Gallus gallus Uncharacterized protein (APPL1)

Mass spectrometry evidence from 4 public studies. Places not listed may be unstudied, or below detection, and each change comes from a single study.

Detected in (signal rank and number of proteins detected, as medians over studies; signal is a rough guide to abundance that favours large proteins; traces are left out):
  brain [#2800 of 6300 (1 study)]
  bursa of Fabricius (Gallus gallus with Reticuloendotheliosis virus) [#2700 of 5600 (1 study)]
  chondrogenic micromass culture [#3000 of 5900 (1 study)]

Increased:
  chondrogenic micromass cultures from chicken embryonic limb bud chondroprogenitor cells | day 15 vs day 1 of chondrogenic culture | 5.9× (n=3)
  chondrogenic micromass cultures from chicken embryonic limb bud chondroprogenitor cells | day 6 vs day 1 of chondrogenic culture | 3.7× (n=3)

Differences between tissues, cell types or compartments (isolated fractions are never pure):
  Gallus gallus embryo cells | migrasomes (trypsin) vs cell body | 1.6× lower (n=2)